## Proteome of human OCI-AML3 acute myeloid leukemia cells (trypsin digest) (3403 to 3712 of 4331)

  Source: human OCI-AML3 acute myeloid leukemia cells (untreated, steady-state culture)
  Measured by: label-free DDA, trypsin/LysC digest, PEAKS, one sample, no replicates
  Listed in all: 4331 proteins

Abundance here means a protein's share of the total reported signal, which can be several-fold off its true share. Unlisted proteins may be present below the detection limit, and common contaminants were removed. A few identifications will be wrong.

TBC1D9B: 6.1 ppm; USP11: 6.1 ppm; CCM2: 6.1 ppm; FAM98A: 6.1 ppm; USP15: 6.1 ppm; HTRA2: 6.1 ppm; PBXIP1: 6.1 ppm; CWF19L2: 6.1 ppm; TRIM41: 6.1 ppm; BOLA1: 6 ppm; MTIF2: 6 ppm; CTNND1: 6 ppm; RBMXL2: 6 ppm; FRMD8: 6 ppm; EMSY: 6 ppm; RTN2: 6 ppm.
KDM5C: 6 ppm; SPI1: 6 ppm; MED19: 6 ppm; MED27: 6 ppm; ELMOD2: 5.9 ppm; USP36: 5.9 ppm; RFTN1: 5.9 ppm; UBLCP1: 5.9 ppm; IFT27: 5.9 ppm; STIM1: 5.9 ppm; RIC8A: 5.9 ppm; AP3D1: 5.9 ppm; ARFGAP3: 5.9 ppm; FAM32A: 5.9 ppm; RCN2: 5.9 ppm; CEP43: 5.9 ppm.
DDX19B: 5.9 ppm; GPX7: 5.9 ppm; DDX54: 5.9 ppm; PI4K2A: 5.9 ppm; TMED8: 5.9 ppm; COQ9: 5.9 ppm; IDI1: 5.9 ppm; EFL1: 5.9 ppm; FBXO7: 5.9 ppm; CMC1: 5.9 ppm; CHUK: 5.9 ppm; C16orf54: 5.9 ppm; CLIP2: 5.9 ppm; LRRC20: 5.9 ppm; ISG20L2: 5.9 ppm; GTF2E1: 5.8 ppm.
DGKA: 5.8 ppm; GPRIN1: 5.8 ppm; DNAJB6: 5.8 ppm; SCML2: 5.8 ppm; ISCU: 5.8 ppm; JUNB: 5.8 ppm; SRC: 5.8 ppm; NAA40: 5.8 ppm; AVEN: 5.8 ppm; PUF60: 5.8 ppm; GPR180: 5.8 ppm; KTN1: 5.8 ppm; SMPD4: 5.8 ppm; BRF1: 5.8 ppm; UXS1: 5.8 ppm; CTU2: 5.8 ppm.
NCEH1: 5.8 ppm; CORO7: 5.8 ppm; PLEKHA2: 5.7 ppm; UBE2E2: 5.7 ppm; PLEKHF2: 5.7 ppm; SLC25A15: 5.7 ppm; USP16: 5.7 ppm; TIAL1: 5.7 ppm; NFXL1: 5.7 ppm; IFT74: 5.7 ppm; NDUFB7: 5.6 ppm; LARP4: 5.6 ppm; TMEM11: 5.6 ppm; DYNLL2: 5.6 ppm; WWP2: 5.6 ppm; NSMCE2: 5.6 ppm.
CEP131: 5.6 ppm; MRPS26: 5.6 ppm; PYROXD1: 5.6 ppm; TAF4: 5.6 ppm; BAG5: 5.6 ppm; VMA12: 5.6 ppm; CDK12: 5.6 ppm; LACTB: 5.6 ppm; UBE2T: 5.6 ppm; PRCP: 5.6 ppm; IL3RA: 5.6 ppm; SLC6A6: 5.6 ppm; LRIF1: 5.6 ppm; FANCG: 5.5 ppm; UBE2F: 5.5 ppm; SMC6: 5.5 ppm.
MRPL35: 5.5 ppm; PARVB: 5.5 ppm; RPS6KA5: 5.5 ppm; RASA3: 5.5 ppm; ZNF318: 5.5 ppm; FASTKD2: 5.5 ppm; ACSS1: 5.5 ppm; ARHGEF40: 5.5 ppm; AP5Z1: 5.5 ppm; SNAPIN: 5.5 ppm; STRIP1: 5.4 ppm; FOCAD: 5.4 ppm; NDUFB8: 5.4 ppm; PPP6R2: 5.4 ppm; NDUFAF1: 5.4 ppm; CCP110: 5.4 ppm.
MMUT: 5.4 ppm; LDAH: 5.4 ppm; EML3: 5.4 ppm; MRM1: 5.4 ppm; ASAP1: 5.4 ppm; KDM2A: 5.4 ppm; KDM1B: 5.4 ppm; LIN54: 5.4 ppm; HSP90AA2P: 5.4 ppm; STARD7: 5.4 ppm; CAP1: 5.4 ppm; TNFAIP2: 5.4 ppm; CSNK1E: 5.4 ppm; ERF: 5.4 ppm; GPD1L: 5.4 ppm; REPS1: 5.4 ppm.
NCOA2: 5.4 ppm; MTMR12: 5.3 ppm; RAB22A: 5.3 ppm; GTSE1: 5.3 ppm; TRMT1: 5.3 ppm; C17orf75: 5.3 ppm; TOPBP1: 5.3 ppm; HOXA11: 5.2 ppm; KLHDC3: 5.2 ppm; HSBP1: 5.2 ppm; MED10: 5.2 ppm; FBXO30: 5.2 ppm; AZU1: 5.2 ppm; ATM: 5.2 ppm; NEFH: 5.2 ppm; LRMDA: 5.2 ppm.
RSBN1: 5.2 ppm; GNL3L: 5.2 ppm; TRIOBP: 5.2 ppm; ZC3HC1: 5.2 ppm; CGNL1: 5.2 ppm; C5orf22: 5.2 ppm; NT5DC2: 5.2 ppm; TPCN1: 5.1 ppm; KTI12: 5.1 ppm; C2orf69: 5.1 ppm; DENND3: 5.1 ppm; IL1RN: 5.1 ppm; RIPOR1: 5.1 ppm; ACAD10: 5.1 ppm; MED16: 5.1 ppm; SHCBP1: 5.1 ppm.
TMEM167A: 5 ppm; ARHGAP35: 5 ppm; ATF1: 5 ppm; CCDC88A: 5 ppm; SRCAP: 5 ppm; ZNF768: 5 ppm; SNUPN: 5 ppm; ZNF806: 5 ppm; ZCCHC9: 5 ppm; TMEM223: 4.9 ppm; SNIP1: 4.9 ppm; CDK11B: 4.9 ppm; IL31RA: 4.9 ppm; SUMF1: 4.9 ppm; STX8: 4.9 ppm; SLC39A11: 4.9 ppm.
SETD1A: 4.9 ppm; TEX2: 4.9 ppm; POLE3: 4.9 ppm; MAFG: 4.9 ppm; SSNA1: 4.9 ppm; HAUS4: 4.8 ppm; BABAM2: 4.8 ppm; SLC16A7: 4.8 ppm; ABCC4: 4.8 ppm; SF1: 4.8 ppm; SRP54: 4.8 ppm; TMEM106B: 4.8 ppm; RCCD1: 4.8 ppm; ITSN1: 4.8 ppm; ELK1: 4.8 ppm; MAP2K6: 4.8 ppm.
WASF1: 4.8 ppm; MADD: 4.8 ppm; SHARPIN: 4.8 ppm; CHEK2: 4.8 ppm; AIF1: 4.7 ppm; BCKDHB: 4.7 ppm; SLFN11: 4.7 ppm; DDX28: 4.7 ppm; FBXO6: 4.7 ppm; SLC12A2: 4.7 ppm; SETMAR: 4.7 ppm; BORCS5: 4.7 ppm; DPH3: 4.7 ppm; SIRT1: 4.7 ppm; ZKSCAN1: 4.7 ppm; CD33: 4.7 ppm.
ERCC4: 4.6 ppm; OPLAH: 4.6 ppm; MRPL18: 4.6 ppm; DHX57: 4.6 ppm; CEBPB: 4.6 ppm; MED6: 4.6 ppm; AGPAT2: 4.6 ppm; NPRL3: 4.6 ppm; SENP3: 4.6 ppm; DRG2: 4.6 ppm; CD151: 4.6 ppm; INTS1: 4.6 ppm; TAPBP: 4.6 ppm; MTR: 4.6 ppm; WDR76: 4.6 ppm; SENP1: 4.6 ppm.
RABEP2: 4.6 ppm; INPP1: 4.6 ppm; PES1: 4.6 ppm; PPP2R5A: 4.6 ppm; SREK1IP1: 4.6 ppm; NQO1: 4.5 ppm; M6PR: 4.5 ppm; GADD45GIP1: 4.5 ppm; CARD6: 4.5 ppm; STX16: 4.5 ppm; TMEM184C: 4.5 ppm; PAN2: 4.5 ppm; HELB: 4.5 ppm; HSPA4L: 4.5 ppm; CLASRP: 4.5 ppm; C2orf49: 4.4 ppm.
STAU2: 4.4 ppm; TMT1A: 4.4 ppm; CCDC134: 4.4 ppm; GTPBP10: 4.4 ppm; ACP2: 4.4 ppm; PPFIBP1: 4.4 ppm; TRAPPC2L: 4.4 ppm; PHAF1: 4.4 ppm; GALNT1: 4.4 ppm; C15orf39: 4.4 ppm; ACYP1: 4.4 ppm; GSTM2: 4.4 ppm; PIP4P1: 4.4 ppm; LYRM4: 4.4 ppm; CYBC1: 4.3 ppm; BRPF1: 4.3 ppm.
MIDEAS: 4.3 ppm; TMC8: 4.3 ppm; HERC2: 4.3 ppm; WIPI2: 4.3 ppm; CDCA5: 4.3 ppm; NGLY1: 4.3 ppm; RAB6B: 4.3 ppm; LRRC8A: 4.3 ppm; FMR1: 4.3 ppm; NAV2: 4.3 ppm; PCGF6: 4.3 ppm; WDR37: 4.3 ppm; STRADA: 4.3 ppm; ATG16L1: 4.3 ppm; MID1IP1: 4.3 ppm; TRIM26: 4.2 ppm.
DECR2: 4.2 ppm; AP1G2: 4.2 ppm; RB1CC1: 4.2 ppm; HLTF: 4.2 ppm; GTF2H5: 4.2 ppm; EIF4E2: 4.2 ppm; SHKBP1: 4.2 ppm; DENND1A: 4.2 ppm; MED14: 4.2 ppm; ATF7: 4.2 ppm; TMEM115: 4.2 ppm; RABEPK: 4.2 ppm; UXT: 4.2 ppm; MAEA: 4.2 ppm; EAF1: 4.2 ppm; ERCC1: 4.2 ppm.
GPATCH1: 4.2 ppm; SUMO3: 4.1 ppm; PEX13: 4.1 ppm; PLGRKT: 4.1 ppm; DGUOK: 4.1 ppm; C11orf68: 4.1 ppm; MAPK9: 4.1 ppm; MGAT1: 4.1 ppm; SLC39A10: 4.1 ppm; TYW3: 4.1 ppm; C19orf47: 4.1 ppm; AURKB: 4.1 ppm; SCFD2: 4.1 ppm; MPZL1: 4.1 ppm; FAS: 4.1 ppm; TFB1M: 4.1 ppm.
ERGIC2: 4.1 ppm; OAS1: 4.1 ppm; MFSD1: 4.1 ppm; MOCS3: 4.1 ppm; VPS39: 4 ppm; SNX9: 4 ppm.